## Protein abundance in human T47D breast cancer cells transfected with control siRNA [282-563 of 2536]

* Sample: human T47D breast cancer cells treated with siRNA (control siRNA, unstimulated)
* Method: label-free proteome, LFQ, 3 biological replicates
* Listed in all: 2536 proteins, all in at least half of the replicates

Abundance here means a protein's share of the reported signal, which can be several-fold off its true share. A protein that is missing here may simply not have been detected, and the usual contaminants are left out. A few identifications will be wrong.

282. PABPC1 – Polyadenylate-binding protein 1 [P11940] | 0.074%
283. PSMB1 – Proteasome subunit beta type-1 [P20618] | 0.074%
284. SSBP1 – Single-stranded DNA-binding protein, mitochondrial [Q04837] | 0.074%
285. EIF3B – Eukaryotic translation initiation factor 3 subunit B [P55884] | 0.073%
286. KARS1 – Lysine--tRNA ligase [Q15046] | 0.073%
287. RPL11 – Large ribosomal subunit protein uL5 [P62913] | 0.073%
288. RPL19 – Large ribosomal subunit protein eL19 [P84098] | 0.073%
289. FEN1 – Flap endonuclease 1 [P39748] | 0.073%
290. PGD – 6-phosphogluconate dehydrogenase, decarboxylating [P52209] | 0.072%
291. PLIN3 – Perilipin-3 [O60664] | 0.072%
292. OXCT1 – Succinyl-CoA:3-ketoacid coenzyme A transferase 1, mitochondrial [P55809] | 0.071%
293. DDX1 – ATP-dependent RNA helicase DDX1 [Q92499] | 0.071%
294. SRPK1 – SRSF protein kinase 1 [Q96SB4] | 0.071%
295. NQO1 – NAD(P)H dehydrogenase [quinone] 1 [P15559] | 0.07%
296. CTTN – Src substrate cortactin [Q14247] | 0.069%
297. RPL18 – Large ribosomal subunit protein eL18 [Q07020] | 0.069%
298. HMGB1/HMGB1P1 – High mobility group protein B1 [P09429] | 0.069%
299. HSPA6/HSPA7 – Heat shock 70 kDa protein 6 [P17066] | 0.069%, detected in 2 of 3
300. ALPP – Alkaline phosphatase, placental type [P05187] | 0.069%
301. BSG – Basigin [P35613] | 0.067%
302. SEC31A – Protein transport protein Sec31A [O94979] | 0.067%
303. ALDH7A1 – Alpha-aminoadipic semialdehyde dehydrogenase [P49419] | 0.067%
304. NACA – Nascent polypeptide-associated complex subunit alpha [Q13765] | 0.067%
305. QARS1 – Glutamine--tRNA ligase [P47897] | 0.066%
306. PSMA5 – Proteasome subunit alpha type-5 [P28066] | 0.066%
307. RPS20 – Small ribosomal subunit protein uS10 [P60866] | 0.065%
308. PSMA4 – Proteasome subunit alpha type-4 [P25789] | 0.065%
309. HNRNPAB – Heterogeneous nuclear ribonucleoprotein A/B [Q99729] | 0.065%
310. RPLP0/RPLP0P6 – Large ribosomal subunit protein uL10 [P05388] | 0.065%
311. ETFA – Electron transfer flavoprotein subunit alpha, mitochondrial [P13804] | 0.064%
312. TUBB6 – Tubulin beta-6 chain [Q9BUF5] | 0.064%
313. DPYSL2 – Dihydropyrimidinase-related protein 2 [Q16555] | 0.064%
314. GOT1 – Aspartate aminotransferase, cytoplasmic [P17174] | 0.064%
315. RPL18A – Large ribosomal subunit protein eL20 [Q02543] | 0.064%
316. ATP5F1C – ATP synthase F(1) complex subunit gamma, mitochondrial [P36542] | 0.063%
317. UBE2N/UBE2NL – Ubiquitin-conjugating enzyme E2 N [P61088] | 0.063%
318. DHX15 – ATP-dependent RNA helicase DHX15 [O43143] | 0.063%
319. COPB1 – Coatomer subunit beta [P53618] | 0.063%
320. RPL13A – Large ribosomal subunit protein uL13 [P40429] | 0.063%
321. RRM1 – Ribonucleoside-diphosphate reductase large subunit [P23921] | 0.063%
322. BLVRB – Flavin reductase (NADPH) [P30043] | 0.063%
323. NASP – Nuclear autoantigenic sperm protein [P49321] | 0.063%
324. PSMA3 – Proteasome subunit alpha type-3 [P25788] | 0.062%
325. CAPZB – F-actin-capping protein subunit beta [P47756] | 0.062%
326. HDLBP – Vigilin [Q00341] | 0.062%
327. RPS5 – Small ribosomal subunit protein uS7 [P46782] | 0.062%
328. SNRNP200 – U5 small nuclear ribonucleoprotein 200 kDa helicase [O75643] | 0.062%
329. UQCRC1 – Cytochrome b-c1 complex subunit 1, mitochondrial [P31930] | 0.061%
330. RUVBL2 – RuvB-like 2 [Q9Y230] | 0.061%
331. CTPS1 – CTP synthase 1 [P17812] | 0.061%
332. RPL23 – Large ribosomal subunit protein uL14 [P62829] | 0.061%
333. PDCD6IP – Programmed cell death 6-interacting protein [Q8WUM4] | 0.061%
334. ANXA5 – Annexin A5 [P08758] | 0.061%
335. RBBP7 – Histone-binding protein RBBP7 [Q16576] | 0.06%
336. PSMB2 – Proteasome subunit beta type-2 [P49721] | 0.06%
337. NAMPT – Nicotinamide phosphoribosyltransferase [P43490] | 0.06%
338. SERPINB6 – Serpin B6 [P35237] | 0.06%
339. ERP29 – Endoplasmic reticulum resident protein 29 [P30040] | 0.06%
340. OLA1 – Obg-like ATPase 1 [Q9NTK5] | 0.059%
341. HUWE1 – E3 ubiquitin-protein ligase HUWE1 [Q7Z6Z7] | 0.059%
342. RPN2 – Dolichyl-diphosphooligosaccharide--protein glycosyltransferase subunit 2 [P04844] | 0.059%
343. COX4I1 – Cytochrome c oxidase subunit 4 isoform 1, mitochondrial [P13073] | 0.059%
344. SEPTIN2 – Septin-2 [Q15019] | 0.059%
345. LONP1 – Lon protease homolog, mitochondrial [P36776] | 0.059%
346. HARS1 – Histidine--tRNA ligase, cytoplasmic [P12081] | 0.059%
347. FARSB – Phenylalanine--tRNA ligase beta subunit [Q9NSD9] | 0.058%
348. HADH – Hydroxyacyl-coenzyme A dehydrogenase, mitochondrial [Q16836] | 0.058%
349. RPL27A – Large ribosomal subunit protein uL15 [P46776] | 0.058%
350. CYCS – Cytochrome c [P99999] | 0.058%
351. ATP1B3 – Sodium/potassium-transporting ATPase subunit beta-3 [P54709] | 0.058%
352. COPB2 – Coatomer subunit beta' [P35606] | 0.057%
353. CAP1 – Adenylyl cyclase-associated protein 1 [Q01518] | 0.057%
354. PSMC2 – 26S proteasome regulatory subunit 7 [P35998] | 0.057%
355. MARS1 – Methionine--tRNA ligase, cytoplasmic [P56192] | 0.057%
356. SFN – 14-3-3 protein sigma [P31947] | 0.057%
357. COTL1 – Coactosin-like protein [Q14019] | 0.056%
358. GARS1 – Glycine--tRNA ligase [P41250] | 0.056%
359. SSB – Lupus La protein [P05455] | 0.056%
360. SF3B3 – Splicing factor 3B subunit 3 [Q15393] | 0.056%
361. GPD2 – Glycerol-3-phosphate dehydrogenase, mitochondrial [P43304] | 0.056%
362. RPL35A – Large ribosomal subunit protein eL33 [P18077] | 0.055%
363. PSMA6 – Proteasome subunit alpha type-6 [P60900] | 0.055%
364. ESYT1 – Extended synaptotagmin-1 [Q9BSJ8] | 0.055%
365. ILF2 – Interleukin enhancer-binding factor 2 [Q12905] | 0.055%
366. RCN1 – Reticulocalbin-1 [Q15293] | 0.055%
367. RCN3 – Reticulocalbin-3 [Q96D15] | 0.054%
368. RPS26/RPS26P11 – Small ribosomal subunit protein eS26 [P62854] | 0.054%
369. MAP4 – Microtubule-associated protein 4 [P27816] | 0.054%
370. ATP2A2 – Sarcoplasmic/endoplasmic reticulum calcium ATPase 2 [P16615] | 0.054%
371. HPRT1 – Hypoxanthine-guanine phosphoribosyltransferase [P00492] | 0.053%
372. PSMA2 – Proteasome subunit alpha type-2 [P25787] | 0.053%
373. APEX1 – DNA repair nuclease/redox regulator APEX1 [P27695] | 0.053%
374. NDUFS1 – NADH-ubiquinone oxidoreductase 75 kDa subunit, mitochondrial [P28331] | 0.053%
375. RPS17 – Small ribosomal subunit protein eS17 [P08708] | 0.052%
376. NAXE – NAD(P)H-hydrate epimerase [Q8NCW5] | 0.052%
377. PSME3 – Proteasome activator complex subunit 3 [P61289] | 0.052%
378. PSMC6 – 26S proteasome regulatory subunit 10B [P62333] | 0.052%
379. ETF1 – Eukaryotic peptide chain release factor subunit 1 [P62495] | 0.052%
380. RPL17 – Large ribosomal subunit protein uL22 [P18621] | 0.051%
381. NUDC – Nuclear migration protein nudC [Q9Y266] | 0.051%
382. STRAP – Serine-threonine kinase receptor-associated protein [Q9Y3F4] | 0.051%
383. ALDH9A1 – 4-trimethylaminobutyraldehyde dehydrogenase [P49189] | 0.051%
384. DNAJB1 – DnaJ homolog subfamily B member 1 [P25685] | 0.051%
385. ACO2 – Aconitate hydratase, mitochondrial [Q99798] | 0.051%
386. GMPS – GMP synthase [glutamine-hydrolyzing] [P49915] | 0.051%
387. DDX3X/DDX3Y – ATP-dependent RNA helicase DDX3X [O00571] | 0.051%
388. KHSRP – Far upstream element-binding protein 2 [Q92945] | 0.051%
389. EFTUD2 – 116 kDa U5 small nuclear ribonucleoprotein component [Q15029] | 0.051%
390. VAT1 – Synaptic vesicle membrane protein VAT-1 homolog [Q99536] | 0.051%
391. SOD2 – Superoxide dismutase [Mn], mitochondrial [P04179] | 0.051%
392. S100A11 – Protein S100-A11 [P31949] | 0.05%
393. ADH5 – Alcohol dehydrogenase class-3 [P11766] | 0.05%
394. SNRPD3 – Small nuclear ribonucleoprotein Sm D3 [P62318] | 0.05%
395. COPG1 – Coatomer subunit gamma-1 [Q9Y678] | 0.05%
396. EIF3F – Eukaryotic translation initiation factor 3 subunit F [O00303] | 0.05%
397. EIF3I – Eukaryotic translation initiation factor 3 subunit I [Q13347] | 0.049%
398. PABPC4 – Polyadenylate-binding protein 4 [Q13310] | 0.049%
399. ABCF2 – ATP-binding cassette sub-family F member 2 [Q9UG63] | 0.049%
400. GSPT1/GSPT2 – Eukaryotic peptide chain release factor GTP-binding subunit ERF3A [P15170] | 0.049%
401. RAB7A – Ras-related protein Rab-7a [P51149] | 0.049%
402. ANXA6 – Annexin A6 [P08133] | 0.049%
403. NNT – NAD(P) transhydrogenase, mitochondrial [Q13423] | 0.049%
404. PFAS – Phosphoribosylformylglycinamidine synthase [O15067] | 0.049%
405. RPL14 – Large ribosomal subunit protein eL14 [P50914] | 0.048%
406. ARF1/ARF3 – ADP-ribosylation factor 1 [P84077] | 0.048%
407. SRM – Spermidine synthase [P19623] | 0.048%
408. GLRX3 – Glutaredoxin-3 [O76003] | 0.048%
409. SMC2 – Structural maintenance of chromosomes protein 2 [O95347] | 0.048%
410. SARS1 – Serine--tRNA ligase, cytoplasmic [P49591] | 0.048%
411. PGLS – 6-phosphogluconolactonase [O95336] | 0.048%
412. OGDH – 2-oxoglutarate dehydrogenase complex component E1 [Q02218] | 0.047%
413. PYGL – Glycogen phosphorylase, liver form [P06737] | 0.047%
414. PSAT1 – Phosphoserine aminotransferase [Q9Y617] | 0.047%
415. RPL34 – Large ribosomal subunit protein eL34 [P49207] | 0.047%
416. PDXK – Pyridoxal kinase [O00764] | 0.047%
417. LANCL1 – Glutathione S-transferase LANCL1 [O43813] | 0.047%
418. RAB11B/RAB11A – Ras-related protein Rab-11B [Q15907] | 0.047%
419. RPL35 – Large ribosomal subunit protein uL29 [P42766] | 0.047%
420. EIF3L – Eukaryotic translation initiation factor 3 subunit L [Q9Y262] | 0.046%
421. USP5 – Ubiquitin carboxyl-terminal hydrolase 5 [P45974] | 0.046%
422. HYOU1 – Hypoxia up-regulated protein 1 [Q9Y4L1] | 0.046%
423. YWHAH – 14-3-3 protein eta [Q04917] | 0.046%
424. EPHX1 – Epoxide hydrolase 1 [P07099] | 0.046%
425. VDAC3 – Non-selective voltage-gated ion channel VDAC3 [Q9Y277] | 0.046%
426. CBS – Cystathionine beta-synthase [P35520] | 0.046%
427. TUBA4A – Tubulin alpha-4A chain [P68366] | 0.045%
428. CYB5R3 – NADH-cytochrome b5 reductase 3 [P00387] | 0.045%
429. UPF1 – Regulator of nonsense transcripts 1 [Q92900] | 0.045%
430. RPS21 – Small ribosomal subunit protein eS21 [P63220] | 0.045%
431. TECR – Very-long-chain enoyl-CoA reductase [Q9NZ01] | 0.045%
432. FKBP3 – Peptidyl-prolyl cis-trans isomerase FKBP3 [Q00688] | 0.045%
433. STAT3 – Signal transducer and activator of transcription 3 [P40763] | 0.044%
434. PSMC1 – 26S proteasome regulatory subunit 4 [P62191] | 0.044%
435. RPS28 – Small ribosomal subunit protein eS28 [P62857] | 0.044%
436. PCMT1 – Protein-L-isoaspartate(D-aspartate) O-methyltransferase [P22061] | 0.044%
437. CSDE1 – Cold shock domain-containing protein E1 [O75534] | 0.044%
438. EIF4G2 – Eukaryotic translation initiation factor 4 gamma 2 [P78344] | 0.044%
439. ATP5PB – ATP synthase peripheral stalk subunit b, mitochondrial [P24539] | 0.044%
440. ISYNA1 – Inositol-3-phosphate synthase 1 [Q9NPH2] | 0.044%
441. CKMT1A – Creatine kinase U-type, mitochondrial [P12532] | 0.044%
442. LRRC59 – Leucine-rich repeat-containing protein 59 [Q96AG4] | 0.044%
443. DLD – Dihydrolipoyl dehydrogenase, mitochondrial [P09622] | 0.044%
444. ETFB – Electron transfer flavoprotein subunit beta [P38117] | 0.044%
445. AK2 – Adenylate kinase 2, mitochondrial [P54819] | 0.044%
446. ACOT7 – Cytosolic acyl coenzyme A thioester hydrolase [O00154] | 0.044%
447. CKAP4 – Cytoskeleton-associated protein 4 [Q07065] | 0.044%
448. BTF3 – Transcription factor BTF3 [P20290] | 0.044%
449. EEF1A2 – Elongation factor 1-alpha 2 [Q05639] | 0.043%
450. ASNS – Asparagine synthetase [glutamine-hydrolyzing] [P08243] | 0.043%
451. COPE – Coatomer subunit epsilon [O14579] | 0.043%
452. HNRNPA0 – Heterogeneous nuclear ribonucleoprotein A0 [Q13151] | 0.043%
453. MT-CO2 – Cytochrome c oxidase subunit 2 [P00403] | 0.043%
454. UBE2L3 – Ubiquitin-conjugating enzyme E2 L3 [P68036] | 0.043%
455. NAA15 – N-alpha-acetyltransferase 15, NatA auxiliary subunit [Q9BXJ9] | 0.043%
456. ANP32A – Acidic leucine-rich nuclear phosphoprotein 32 family member A [P39687] | 0.043%
457. HNRNPF – Heterogeneous nuclear ribonucleoprotein F [P52597] | 0.043%
458. RPL32 – Large ribosomal subunit protein eL32 [P62910] | 0.043%
459. PSMC4 – 26S proteasome regulatory subunit 6B [P43686] | 0.042%
460. RPS15 – Small ribosomal subunit protein uS19 [P62841] | 0.042%
461. USP14 – Ubiquitin carboxyl-terminal hydrolase 14 [P54578] | 0.042%
462. RPL12 – Large ribosomal subunit protein uL11 [P30050] | 0.042%
463. PRMT5 – Protein arginine N-methyltransferase 5 [O14744] | 0.042%
464. KHDRBS1 – KH domain-containing, RNA-binding, signal transduction-associated protein 1 [Q07666] | 0.042%
465. TXNDC17 – Thioredoxin domain-containing protein 17 [Q9BRA2] | 0.042%
466. CAPG – Macrophage-capping protein [P40121] | 0.041%
467. PSMD1 – 26S proteasome non-ATPase regulatory subunit 1 [Q99460] | 0.041%
468. UBA2 – SUMO-activating enzyme subunit 2 [Q9UBT2] | 0.041%
469. USO1 – General vesicular transport factor p115 [O60763] | 0.041%
470. EIF5B – Eukaryotic translation initiation factor 5B [O60841] | 0.041%
471. SCP2 – Sterol carrier protein 2 [P22307] | 0.041%
472. PDCD5 – Programmed cell death protein 5 [O14737] | 0.041%
473. LMAN1 – Protein ERGIC-53 [P49257] | 0.041%
474. DSTN – Destrin [P60981] | 0.041%
475. PRMT1 – Protein arginine N-methyltransferase 1 [Q99873] | 0.041%
476. HSPA4L – Heat shock 70 kDa protein 4L [O95757] | 0.041%
477. RDX – Radixin [P35241] | 0.041%
478. AIFM1 – Apoptosis-inducing factor 1, mitochondrial [O95831] | 0.041%
479. ECH1 – Delta(3,5)-Delta(2,4)-dienoyl-CoA isomerase, mitochondrial [Q13011] | 0.041%
480. NARS1 – Asparagine--tRNA ligase, cytoplasmic [O43776] | 0.041%
481. SEC22B – Vesicle-trafficking protein SEC22b [O75396] | 0.041%
482. PSMD13 – 26S proteasome non-ATPase regulatory subunit 13 [Q9UNM6] | 0.041%
483. BUB3 – Mitotic checkpoint protein BUB3 [O43684] | 0.04%
484. ATP6V1A – V-type proton ATPase catalytic subunit A [P38606] | 0.04%
485. DDOST – Dolichyl-diphosphooligosaccharide--protein glycosyltransferase 48 kDa subunit [P39656] | 0.04%
486. PSMD5 – 26S proteasome non-ATPase regulatory subunit 5 [Q16401] | 0.04%
487. PSMD3 – 26S proteasome non-ATPase regulatory subunit 3 [O43242] | 0.039%
488. CMPK1 – UMP-CMP kinase [P30085] | 0.039%
489. NIBAN2 – Protein Niban 2 [Q96TA1] | 0.039%
490. ACTR2 – Actin-related protein 2 [P61160] | 0.039%
491. MAPRE1 – Microtubule-associated protein RP/EB family member 1 [Q15691] | 0.039%
492. PAFAH1B3 – Platelet-activating factor acetylhydrolase IB subunit alpha1 [Q15102] | 0.039%
493. S100P – Protein S100-P [P25815] | 0.039%
494. SEPTIN7 – Septin-7 [Q16181] | 0.039%
495. LRRC47 – Leucine-rich repeat-containing protein 47 [Q8N1G4] | 0.039%
496. RPL30 – Large ribosomal subunit protein eL30 [P62888] | 0.039%
497. PSMB4 – Proteasome subunit beta type-4 [P28070] | 0.039%
498. EIF4A3 – Eukaryotic initiation factor 4A-III [P38919] | 0.039%
499. PSMC5 – 26S proteasome regulatory subunit 8 [P62195] | 0.039%
500. DIAPH1 – Protein diaphanous homolog 1 [O60610] | 0.039%
501. RCC2 – Protein RCC2 [Q9P258] | 0.038%
502. NSF – Vesicle-fusing ATPase [P46459] | 0.038%
503. PTGR1 – Prostaglandin reductase 1 [Q14914] | 0.038%
504. EIF3M – Eukaryotic translation initiation factor 3 subunit M [Q7L2H7] | 0.038%
505. L1CAM – Neural cell adhesion molecule L1 [P32004] | 0.038%
506. PRKAR1A – cAMP-dependent protein kinase type I-alpha regulatory subunit [P10644] | 0.038%
507. ATP5PD – ATP synthase peripheral stalk subunit d, mitochondrial [O75947] | 0.038%
508. RANBP1 – Ran-specific GTPase-activating protein [P43487] | 0.038%
509. TPR – Nucleoprotein TPR [P12270] | 0.038%
510. ACTR3 – Actin-related protein 3 [P61158] | 0.038%
511. MYH10 – Myosin-10 [P35580] | 0.038%
512. DCTN2 – Dynactin subunit 2 [Q13561] | 0.038%
513. ARCN1 – Coatomer subunit delta [P48444] | 0.037%
514. KPNA2 – Importin subunit alpha-1 [P52292] | 0.037%
515. NUCB2 – Nucleobindin-2 [P80303] | 0.037%
516. EIF3C/EIF3CL – Eukaryotic translation initiation factor 3 subunit C [Q99613] | 0.037%
517. MAGEB2 – Melanoma-associated antigen B2 [O15479] | 0.037%
518. BZW1 – eIF5-mimic protein 2 [Q7L1Q6] | 0.037%
519. ACAT2 – Acetyl-CoA acetyltransferase, cytosolic [Q9BWD1] | 0.037%
520. LAP3 – Cytosol aminopeptidase [P28838] | 0.036%
521. TPM4 – Tropomyosin alpha-4 chain [P67936] | 0.036%
522. DDX5 – Probable ATP-dependent RNA helicase DDX5 [P17844] | 0.036%
523. ARHGDIA – Rho GDP-dissociation inhibitor 1 [P52565] | 0.036%
524. GTF2I – General transcription factor II-I [P78347] | 0.036%
525. FAU – Ubiquitin-like FUBI-ribosomal protein eS30 fusion protein [P62861] | 0.036%
526. SEC13 – Protein SEC13 homolog [P55735] | 0.036%
527. ECI1 – Enoyl-CoA delta isomerase 1, mitochondrial [P42126] | 0.036%
528. LIMA1 – LIM domain and actin-binding protein 1 [Q9UHB6] | 0.036%
529. SRSF3 – Serine/arginine-rich splicing factor 3 [P84103] | 0.036%
530. ITGB1 – Integrin beta-1 [P05556] | 0.036%
531. ANXA1 – Annexin A1 [P04083] | 0.036%
532. AK1 – Adenylate kinase isoenzyme 1 [P00568] | 0.035%
533. PDCD6 – Programmed cell death protein 6 [O75340] | 0.035%
534. RANGAP1 – Ran GTPase-activating protein 1 [P46060] | 0.035%
535. OTUB1 – Ubiquitin thioesterase OTUB1 [Q96FW1] | 0.035%
536. PDHB – Pyruvate dehydrogenase E1 component subunit beta, mitochondrial [P11177] | 0.035%
537. CUL4A – Cullin-4A [Q13619] | 0.035%
538. UBR4 – E3 ubiquitin-protein ligase UBR4 [Q5T4S7] | 0.035%
539. ACADM – Medium-chain specific acyl-CoA dehydrogenase, mitochondrial [P11310] | 0.035%
540. EHD1 – EH domain-containing protein 1 [Q9H4M9] | 0.035%
541. AP2B1 – AP-2 complex subunit beta [P63010] | 0.035%
542. FARSA – Phenylalanine--tRNA ligase alpha subunit [Q9Y285] | 0.035%
543. NUDT21 – Cleavage and polyadenylation specificity factor subunit 5 [O43809] | 0.035%
544. IDH3A – Isocitrate dehydrogenase [NAD] subunit alpha, mitochondrial [P50213] | 0.035%
545. SEPTIN9 – Septin-9 [Q9UHD8] | 0.034%
546. AHSA1 – Activator of 90 kDa heat shock protein ATPase homolog 1 [O95433] | 0.034%
547. NUDT5 – ADP-sugar pyrophosphatase [Q9UKK9] | 0.034%
548. HAT1 – Histone acetyltransferase type B catalytic subunit [O14929] | 0.034%
549. ABCF1 – ATP-binding cassette sub-family F member 1 [Q8NE71] | 0.034%
550. NUP155 – Nuclear pore complex protein Nup155 [O75694] | 0.034%
551. PRPF8 – Pre-mRNA-processing-splicing factor 8 [Q6P2Q9] | 0.034%
552. PAFAH1B2 – Platelet-activating factor acetylhydrolase IB subunit alpha2 [P68402] | 0.034%
553. PPP2CA/PPP2CB – Serine/threonine-protein phosphatase 2A catalytic subunit alpha isoform [P67775] | 0.034%
554. TMED10 – Transmembrane emp24 domain-containing protein 10 [P49755] | 0.034%
555. FDPS – Farnesyl pyrophosphate synthase [P14324] | 0.034%
556. TSN – Translin [Q15631] | 0.034%
557. NUTF2 – Nuclear transport factor 2 [P61970] | 0.034%
558. SNRPB/SNRPN – Small nuclear ribonucleoprotein-associated proteins B and B' [P14678] | 0.034%
559. DNAJA1 – DnaJ homolog subfamily A member 1 [P31689] | 0.034%
560. PSMB5 – Proteasome subunit beta type-5 [P28074] | 0.034%
561. SUPT16H – FACT complex subunit SPT16 [Q9Y5B9] | 0.034%
562. NANS – N-acetylneuraminate-9-phosphate synthase [Q9NR45] | 0.034%
563. KIF5B – Kinesin-1 heavy chain [P33176] | 0.034%